**Caenorhabditis elegans CELE_Y94H6A.5 – RNA helicase**

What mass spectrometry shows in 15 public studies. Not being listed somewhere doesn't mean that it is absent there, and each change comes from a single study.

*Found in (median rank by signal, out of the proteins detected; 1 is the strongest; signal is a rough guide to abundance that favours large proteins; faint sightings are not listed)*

* gonad [rank 750 of 2500 (1 study)]
* young adult [rank 1600 of 5200 (2 studies, 920 to 2200)]
* whole animal [rank 2100 of 5000 (3 studies, 1700 to 2300)]
* whole organism [rank 2500 of 4500 (3 studies, 2000 to 3000)]
* whole body [rank 3400 of 5100 (3 studies, 2400 to 3500)]

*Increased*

* insoluble fraction of lysate from non-synchronized hsp-17 deletion Caenorhabditis elegans heated at 37 °C | added Hsp16.2 vs no added chaperone | 3.2-fold (n=4)
* whole adult Caenorhabditis elegans worms fed E. coli HT115 | ncl-1 RNAi vs control RNAi at adult day 6 | 1.7-fold (n=5)
* whole adult Caenorhabditis elegans worms fed E. coli HT115 | ncl-1 RNAi vs control RNAi at adult day 12 | 1.9-fold (n=5)

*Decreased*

* whole L1 larvae of Caenorhabditis elegans (wild type N2) | UV-B (60 mJ/cm2, 6 h) vs mock treatment | 2-fold (n=5)
* whole L1 larvae of Caenorhabditis elegans lin-52(n771) mutants | UV-B (60 mJ/cm2, 6 h) vs mock treatment | 1.7-fold (n=5)
* insoluble protein aggregates from Caenorhabditis elegans | day 6 vs day 0, wild type | 2.5-fold (n=3)
* whole adult Caenorhabditis elegans worms fed E. coli HT115 | tif-1A RNAi vs control RNAi at adult day 12 | 1.6-fold (n=5)
* whole adult Caenorhabditis elegans worms fed E. coli HT115 | adult day 12 vs adult day 2, both control RNAi | 2-fold (n=5)

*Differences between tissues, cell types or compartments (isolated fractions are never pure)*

* Caenorhabditis elegans | gonad vs intestine, single-worm tissue | quantified only in gonad, 1 worm (n=6)
* Caenorhabditis elegans | gonad vs intestine, tissue pooled from five worms | 17-fold higher (n=4)